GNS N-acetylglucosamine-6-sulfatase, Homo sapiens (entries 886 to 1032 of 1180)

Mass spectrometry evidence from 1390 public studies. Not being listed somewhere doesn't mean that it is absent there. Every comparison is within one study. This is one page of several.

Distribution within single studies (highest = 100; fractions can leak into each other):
* fractions of trophectoderm stem cells: whole 100, nanovesicles 23, extracellular vesicles 12
* SK-N-AS cells 100, CAL-33 cells 46, Jurkat cells 43, HEK293T cells 42
* RPE1 cells 100, U2OS cells 68, HEK293T cells 42, HCT116 cells 36
* HuH-6 cells 100, Huh7 cells 86, PH5CH hepatocytes 82, PLC/PRF/5 cells 81, down to Hep3B cells 30
* SK-MEL-2 cells 100, MCF7 cells 56, LPS141 cells 44, NCI-H2030 cells 38, down to Jurkat cells 12
* PANC-1 cells 100, AsPC-1 cells 97, HPAC cells 51, Panc 10.05 cells 43, down to SW1990 cells 16
* GAMG cells 100, LNCaP cells 92, HepG2 cells 63, HEK293 cells 30, down to MCF7 cells 6
* PH5CH-LTm cells 100, PH5CM-LTb1 cells 93, Huh-6 cells 92, Huh7 cells 79, down to Hep3B cells 28
* pancreatic stellate cells 100, PANC-1 and stellate cell co-culture 42, PANC-1 cells 36
* pancreatic stellate cells 100, PANC-1 and stellate cell co-culture 41, PANC-1 cells 33
* CaOV3 cells 100, KURAMOCHI cells 55, JHOC-5 cells 49, IGROV1 cells 46, down to ES-2 cells 22
* fractions of neural stem cells: cytosol 100, whole 91, nucleus 39
* MOLM-16 cells 100, NOMO-1 cells 56, K562 cells 48
* MCF10A cells 100, MDA-MB-231 cells 52, BT-549 cells 7
* fractions of HEK293T cells: REEP5-positive ER membrane vesicles 100, microsomes 33, whole 22
* fractions of HEK293T cells: SEC61b-positive ER membrane vesicles 100, microsomes 42, whole 24
* fractions of MDA-MB-231 cells: large extracellular vesicles 100, motile vesicles 18, blebbisomes 17, small extracellular vesicles 5

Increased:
* ZDHHC9 knockdown vs control shRNA [human 143B osteosarcoma cells]: 1.7× (n=3)
* 6 Gy irradiation (48 h) vs untreated, in PBRM1 knockout cells [human 1BR3-hTERT immortalized fibroblasts]: 2× (n=2)
* 22Rv1 prostate cancer cells vs benign RWPE-1 cells, both in MEM [human 22Rv1 prostate cancer cells vs human RWPE-1 benign prostate epithelial cells]: 2.8× (n=3)
* vemurafenib (24 h) vs untreated [human A375 melanoma cells]: 2× (n=3)
* gefitinib (48 h) vs untreated, both with control siRNA [human A431 epidermoid carcinoma cells]: 1.3× (n=3)
* RTCB knockout vs non-targeting control, both pre-treated with interferon alpha [human A549 lung adenocarcinoma cells pre-treated with interferon alpha]: 1.6× (n=4)
* dexamethasone (1 µM, 48 h) vs untreated [human A549 lung adenocarcinoma cells]: 1.5× (n=4)
* doxycycline-induced EWSR1-FLI1 knockdown vs untreated [human A673 Ewing sarcoma cells with doxycycline-inducible EWSR1-FLI1 shRNA]: 1.8× (n=3)
* adrenocortical tumour vs normal adrenal tissue [adrenal gland tissue from children]: 1.6× (n=32)
* about 31-33 weeks vs about 20 weeks of gestation [albumin-depleted amniotic fluid from pregnant women]: 2.6× (n=7)
* hESC-macrophage engraftment vs no macrophages, day 3 [engineered cardiac microtissues from human embryonic stem cell-derived cardiomyocytes and fibroblasts]: 2.7× (n=7)
* hESC-macrophage engraftment vs no macrophages, day 14 [engineered cardiac microtissues from human embryonic stem cell-derived cardiomyocytes and fibroblasts]: 2.6× (n=9)
* TWS119 (7 µmol/L) vs DMSO [chronically stimulated human primary CD8+ T cells expanded in culture]: 2.5× (n=3)
* day 25 vs day 0 of differentiation [human cerebral organoids derived from stem cells]: 1.7× (n=4)
* day 43 vs day 0 of differentiation [human cerebral organoids derived from stem cells]: 2× (n=4)
* day 70 vs day 0 of differentiation [human cerebral organoids derived from stem cells]: 2.4× (n=4)
* day 120 vs day 0 of differentiation [human cerebral organoids derived from stem cells]: 2.5× (n=4)
* doxycycline-induced EWSR1-FLI1 knockdown vs untreated [human CHLA-10 Ewing sarcoma cells with doxycycline-inducible EWSR1-FLI1 shRNA]: 1.6× (n=3)
* colon tumour vs non-tumour mucosa [extracellular vesicles isolated from the interstitium of human colon tissue]: 2.1× (n=10)
* colorectal cancer vs adenoma [colorectal carcinoma tissue vs colorectal adenoma tissue]: 1.6× (n=30)
* wild-type anastellin (30 µM, 24 h) vs untreated [conditioned basal media from primary human coronary artery smooth muscle cells]: 2.9× (n=3)
* L37AY40A mutant anastellin (30 µM, 24 h) vs untreated [conditioned basal media from primary human coronary artery smooth muscle cells]: 1.7× (n=3)
* neurons vs neural progenitor cells [cortical neurons differentiated from human induced pluripotent stem cells vs neural progenitor cells differentiated from human induced pluripotent stem cells]: 2.2× (n=6)
* cortical organoids (IDMA medium) vs undifferentiated iPSCs [10-week cortical organoids differentiated from human induced pluripotent stem cells vs human induced pluripotent stem cells (UCLiOO017-A-1 line)]: 4× (n=3)
* cortical organoids (BrainPhys medium) vs undifferentiated iPSCs [10-week cortical organoids differentiated from human induced pluripotent stem cells vs human induced pluripotent stem cells (UCLiOO017-A-1 line)]: 4.8× (n=3)
* Torin plus ATR inhibitor vs Torin alone [cultured human cells (FamC set)]: 1.4× (n=4)
* Torin plus ATR inhibitor vs Torin alone [cultured human cells (FamB set)]: 1.3× (n=4)
* 30 days of differentiation vs undifferentiated stem cells [human neocortex-derived neuroepithelial stem cell cultures]: 2× (n=3)
* 60 days of differentiation vs undifferentiated stem cells [human neocortex-derived neuroepithelial stem cell cultures]: 2.7× (n=3)
* 90 days of differentiation vs undifferentiated stem cells [human neocortex-derived neuroepithelial stem cell cultures]: 2.4× (n=3)
* 120 days of differentiation vs undifferentiated stem cells [human neocortex-derived neuroepithelial stem cell cultures]: 2.2× (n=2)
* 3D bioreactor vs 2D plate culture, supermeres [conditioned medium of human DiFi colorectal cancer cells]: 2.5× (n=3)
* embryoid bodies vs iPSCs [embryoid bodies differentiated from human hi12 iPSCs vs human hi12 induced pluripotent stem cells]: 1.7× (n=3)
* embryoid body differentiation vs undifferentiated stem cells [embryoid bodies differentiated from human H9 embryonic stem cells vs human H9 embryonic stem cells]: 1.8× (n=3)
* embryoid body differentiation vs undifferentiated stem cells [embryoid bodies differentiated from human HS980 embryonic stem cells vs human HS980 embryonic stem cells]: 1.5× (n=3)
* UVA irradiation (7 days) vs unirradiated [primary normal human epidermal keratinocytes (NHEK) expanded in culture]: 1.9× (n=3)
* doxycycline-induced EWSR1-FLI1 knockdown vs untreated [human EW-22 Ewing sarcoma cells with doxycycline-inducible EWSR1-FLI1 shRNA]: 1.6× (n=3)
* doxycycline-induced EWSR1-ERG knockdown vs untreated [human EW-3 Ewing sarcoma cells with doxycycline-inducible EWSR1-ERG shRNA]: 1.6× (n=3)
* doxycycline-induced EWSR1-FLI1 knockdown vs untreated [human EW-7 Ewing sarcoma cells with doxycycline-inducible EWSR1-FLI1 shRNA]: 1.6× (n=3)
* 5 µM FRB56 vs untreated [patient-derived GNS166 glioma stem cells cultured as adherent neural stem cell cultures]: 1.6× (n=4)
* YRDC knockdown vs control knockdown, both in high threonine medium [human GSC456 glioblastoma stem cells]: 1.6× (n=4)
* gefitinib-resistant HCC827/GR vs parental HCC827 [human HCC827 lung adenocarcinoma cells]: 3.2× (n=3)
* CSC-enriched spheroids in serum-free 3D culture vs adherent parental cells in serum-containing medium [human HCT116 colorectal cancer cells]: 3.5× (n=3)
* MRPS27 knockout vs wild type [human HEK293 cells]: 1.5× (n=4)
* ATP5F1B knockout vs wild type [human HEK293 cells]: 1.9× (n=3)
* ATPAF1, ATPAF2 and FMC1 triple knockout vs wild type [mitoplasts from human HEK293 cells]: 1.6× (n=2)
* chronic heat stress 39 °C for 1 day vs 37 °C, wild type [human HEK293T cells]: 1.6× (n=3)
* chronic heat stress 39 °C for 4 days vs 37 °C, wild type [human HEK293T cells]: 2.2× (n=3)
* chronic heat stress 39 °C for 4 days vs 37 °C, Hsp90α knockout [human HEK293T cells]: 2× (n=3)
* chronic heat stress 39 °C for 4 days vs 37 °C, Hsp90β knockout [human HEK293T cells]: 1.8× (n=3)
* 14 days on 2D polystyrene vs day 0 [CD34-positive hematopoietic stem cells from mobilized peripheral blood of healthy donors, expanded in vitro]: 2.6× (n=4)
* 14 days on 3D PDMS scaffolds vs day 0 [CD34-positive hematopoietic stem cells from mobilized peripheral blood of healthy donors, expanded in vitro]: 2.5× (n=4)
* PNPLA3-I148M vs wild-type PNPLA3, both treated with oleic acid for 16 h [human Hep3B hepatoma cells with endogenous PNPLA3 (HiBiT-tagged)]: 1.4× (n=8)
* day 12 of HC3X differentiation vs day 0 undifferentiated [human induced pluripotent stem cells undergoing hepatogenic differentiation]: 8× (n=4)
* serum-free substitute vs fetal bovine serum at seeding, 1 week culture [3D spheroids of primary human hepatocytes]: 2× (n=4)
* vaccinia virus infection (18 h) vs mock [human HFFF-TERT fibroblasts, cell-surface glycoprotein enrichment]: 2.7× (n=2)
* venetoclax-azacitidine resistant subline vs parental [human HL-60 acute myeloid leukemia cells]: 2.1× (n=4)
* sodium butyrate (0.5 mM, 5 days) vs undifferentiated [human HL-60 clone 15 cells]: 1.6× (n=4)
* sodium butyrate plus IL-5 (5 days) vs undifferentiated [human HL-60 clone 15 cells]: 1.6× (n=4)
* PHD2 and GSTP1 double knockout vs control [human HT29 colorectal cancer cells]: 2.5× (n=3)
* ADAM15 siRNA knockdown vs non-targeting control siRNA [serum-free conditioned medium of human HTB94 chondrosarcoma cells]: 2× (n=3)
* ionizing radiation-induced senescence vs proliferating cells [human hTERT RPE-1 retinal pigment epithelial cells]: 2.1× (n=4)
* SARS-CoV infection (48 h) vs mock [human Huh7 hepatoma cells]: 1.3× (n=3)
* day 7 vs day 0 of differentiation [human imBMEP-A immortalized bone marrow erythroid progenitor cells]: 6.5× (n=8)
* replicative senescent vs proliferative [NP-40-soluble fraction of human IMR90 lung fibroblasts]: 1.6× (n=4)
* replicative senescent vs proliferative, both ATP-supplemented [NP-40-soluble fraction of human IMR90 lung fibroblasts]: 1.5× (n=4)
* serum starvation (0.01% FBS, 1 day) vs complete medium [proliferative early-passage human IMR90 lung fibroblasts]: 1.6× (n=3)
* induced hepatocytes vs iPSCs, both control [induced hepatocytes differentiated from human iPSCs in culture vs human induced pluripotent stem cells]: 11× (n=5)
* Ngn2-induced neurons (18 days) vs hiPSCs [human hiPSC-derived Ngn2-induced neurons vs human hiPSCs]: 5.4× (n=2)
* differentiation time point 10 vs time point 1 [human iPSC-derived NGN2-induced glutamatergic neurons]: 6.5× (n=2)
* day 2 vs day 0 of neuronal differentiation [H9 human embryonic stem cells differentiating into induced neurons by NGN2 induction]: 2.8× (n=2)
* day 4 vs day 0 of neuronal differentiation [H9 human embryonic stem cells differentiating into induced neurons by NGN2 induction]: 4.3× (n=2)
* day 6 vs day 0 of neuronal differentiation [H9 human embryonic stem cells differentiating into induced neurons by NGN2 induction]: 4.9× (n=2)
* day 8 vs day 0 of neuronal differentiation [H9 human embryonic stem cells differentiating into induced neurons by NGN2 induction]: 5.7× (n=2); this study has 2 more such comparisons
* 9 days of differentiation vs undifferentiated iPSCs [human iPSC-derived NGN2-induced glial-free excitatory neurons (igNeurons) differentiated from iPSCs]: 5.9× (n=3)
* day 40 neurons vs undifferentiated iPSCs [human iPSC-derived NGN2-induced glial-free excitatory neurons (igNeurons) differentiated from iPSCs]: 3.2× (n=3)
* day 7 of neuronal induction vs undifferentiated iPSCs [human iPSC-derived cells carrying doxycycline-inducible NGN2, cultured feeder-free]: 6.6× (n=3)
* day 14 of neuronal induction vs undifferentiated iPSCs [human iPSC-derived cells carrying doxycycline-inducible NGN2, cultured feeder-free]: 3.7× (n=3)
* JC polyomavirus infection (day 21) vs mock infection [small extracellular vesicles from the supernatant of human iPSC-derived astrocytes]: 2.1× (n=4)
* day 60 vs day 5 of maturation, cTnC D65A mutant [human iPSC-derived cardiomyocytes]: 2× (n=3)
* iPSC-derived endothelial cells (day 21) vs undifferentiated iPSCs [human iPSC-derived endothelial cells vs human induced pluripotent stem cells]: 2.7× (n=3)
* day 17 of differentiation vs day 0 [human induced pluripotent stem cells differentiated into keratinocytes in culture]: 2.9× (n=5)
* day 3 of neuronal differentiation vs undifferentiated iPSCs [human KOLF2.1J iPSCs differentiated into neurons in culture]: 3.8× (n=5)
* day 7 of neuronal differentiation vs undifferentiated iPSCs [human KOLF2.1J iPSCs differentiated into neurons in culture]: 3.9× (n=5)
* day 10 of neuronal differentiation vs undifferentiated iPSCs [human KOLF2.1J iPSCs differentiated into neurons in culture]: 3.1× (n=5)
* day 14 of neuronal differentiation vs undifferentiated iPSCs [human KOLF2.1J iPSCs differentiated into neurons in culture]: 2.8× (n=5); this study has 2 more such comparisons
* day 3 vs day 0 of doxycycline-induced NGN3 differentiation [human NGN3-inducible iPSC-derived neurons (NGN3m line) differentiated in culture]: 5.6× (n=3)
* day 5 vs day 0 of doxycycline-induced NGN3 differentiation [human NGN3-inducible iPSC-derived neurons (NGN3m line) differentiated in culture]: 11× (n=3)
* day 5 vs day 3 of doxycycline-induced NGN3 differentiation [human NGN3-inducible iPSC-derived neurons (NGN3m line) differentiated in culture]: 1.9× (n=3)
* day 7 of differentiation vs day 0 iPSCs [human Ff-I01 iPSCs differentiated into hepatocyte-like cells in 2D culture]: 2× (n=3)
* day 9 of differentiation vs day 0 iPSCs [human Ff-I01 iPSCs differentiated into hepatocyte-like cells in 2D culture]: 2.8× (n=3)
* day 11 of differentiation vs day 0 iPSCs [human Ff-I01 iPSCs differentiated into hepatocyte-like cells in 2D culture]: 6.5× (n=3)
* day 13 of differentiation vs day 0 iPSCs [human Ff-I01 iPSCs differentiated into hepatocyte-like cells in 2D culture]: 14× (n=3); this study has 2 more such comparisons
* apical-out suspension culture vs Matrigel culture, both in differentiation medium for 6 days [human jejunal enteroids derived from adult stem cells]: 2.3× (n=4)
* PMA vs untreated, in SNORD127-inactivated cells [human K562 cells with SNORD127 gene inactivated]: 1.9× (n=3)
* PMA vs untreated, in SNORD98-inactivated cells [human K562 cells with SNORD98 gene inactivated]: 1.9× (n=4)
* PMA vs untreated, in SNORD91A-inactivated cells [human K562 cells with SNORD91A gene inactivated]: 2.5× (n=4)
* differentiation day 1 (24 h) vs proliferating myoblasts (day -1) [immortalized human KM155C25 skeletal muscle satellite cells]: 1.6× (n=3)
* differentiation day 2 (48 h) vs proliferating myoblasts (day -1) [immortalized human KM155C25 skeletal muscle satellite cells]: 1.6× (n=3)
* differentiation day 3 (72 h) vs proliferating myoblasts (day -1) [immortalized human KM155C25 skeletal muscle satellite cells]: 1.4× (n=3)
* differentiation day 4 (96 h) vs proliferating myoblasts (day -1) [immortalized human KM155C25 skeletal muscle satellite cells]: 1.4× (n=3)
* hepatocellular carcinoma tumor vs adjacent non-tumor tissue [liver tissue from patients with hepatocellular carcinoma]: 2.8× (n=124)
* hepatocellular carcinoma tumor vs matched adjacent non-tumor tissue [liver tissue of hepatocellular carcinoma patients]: 2.5× (n=8)
* hepatocellular carcinoma tumor vs adjacent non-tumorous liver [immune cell-depleted cell pellets (tumor, hepatocyte and stromal cells) from liver tissue of patients with hepatocellular carcinoma]: 2.1× (n=29)
* severe alcohol-related hepatitis vs healthy liver [RIPA-soluble protein fraction of human liver tissue]: 4.6× (n=11)
* severe alcohol-related hepatitis vs alcohol-related cirrhosis [RIPA-soluble protein fraction of human liver tissue]: 2.8× (n=12)
* LNCaP prostate cancer cells vs benign RWPE-1 cells, both in MEM [human LNCaP prostate cancer cells vs human RWPE-1 benign prostate epithelial cells]: 3.6× (n=3)
* 10 nM R1881 vs ethanol vehicle [human LNCaP cells grown in charcoal-stripped serum medium]: 2.1× (n=3)
* compound T (48 h) vs DMSO [human LNCaP cells]: 1.5× (n=3)
* day 15 of differentiation vs day 0, wild type [human LUHMES cells differentiated towards neurons in culture]: 3.6× (n=3)
* CL1-5 cell line vs CL1-0 cell line [membrane proteins from human lung adenocarcinoma cell lines]: 5× (n=3)
* M1 macrophages vs monocytes [monocyte-derived myeloid cells from healthy human blood donors vs monocytes from healthy human blood donors]: 4.6× (n=3)
* M2 macrophages vs monocytes [monocyte-derived myeloid cells from healthy human blood donors vs monocytes from healthy human blood donors]: 3.4× (n=3)
* TGF-β1 (10 days) vs untreated [human MCF10A cells]: 1.6× (n=2)
* co-culture with neural progenitor cells vs spheroids alone [human MCF-7 breast cancer cells FACS-sorted from 3D spheroids]: 2× (n=4)
* STARD7 shRNA knockdown vs control shRNA [human MCF7 breast cancer cells]: 2× (n=3)
* tamoxifen-resistant (TAMR) vs parental, both serum-starved and unstimulated [human MCF7 breast cancer cells]: 1.6× (n=3)
* palbociclib (7 days) vs DMSO, in serum-containing medium [human MDA-MB-231 breast cancer cells]: 1.7× (n=2)
* palbociclib (7 days) vs DMSO, serum-free medium for the last 24 h [human MDA-MB-231 breast cancer cells]: 2.1× (n=3)
* palbociclib (7 days) vs DMSO [serum-free culture medium of human MDA-MB-231 breast cancer cells]: 1.5× (n=3)
* ALKAL2 with lorlatinib vs ALKAL2 alone, 24 h [human NB1 neuroblastoma cells]: 1.4× (n=2)
* neural progenitor cells vs pluripotent stem cells [neural progenitor cells differentiated from human induced pluripotent stem cells vs human induced pluripotent stem cells]: 6.5× (n=6)
* day 21 neural stem cells vs day 0 iPSCs [3D neural stem cell spheroids derived from human SBAD2 iPSCs by neural induction vs human SBAD2 induced pluripotent stem cells]: 8.4× (n=5)
* doxycycline-induced CDS2 knockout vs DMSO vehicle [human OMM2.5 uveal melanoma cells expressing Cas9 with a doxycycline-inducible CDS2 sgRNA]: 1.4× (n=3)
* RMC-7977 (168 h) vs DMSO [human PANC-1 pancreatic cancer cells]: 2.1× (n=3)
* 5 uM brequinar (24 h) vs DMSO [human PaTu-8988T pancreatic cancer cells]: 1.4× (n=3)
* long-term zinc treatment vs untreated [human PC-3 prostate cancer cells]: 2× (n=3)
* PC3 prostate cancer cells vs benign RWPE-1 cells, both in MEM [human PC3 prostate cancer cells vs human RWPE-1 benign prostate epithelial cells]: 1.7× (n=3)
* day 3 vs day 0 of neuronal induction, 2D culture [human ReNcell neural stem cells differentiated into neurons]: 1.8× (n=2)
* day 8 vs day 0 of neuronal induction, 2D culture [human ReNcell neural stem cells differentiated into neurons]: 2.1× (n=2)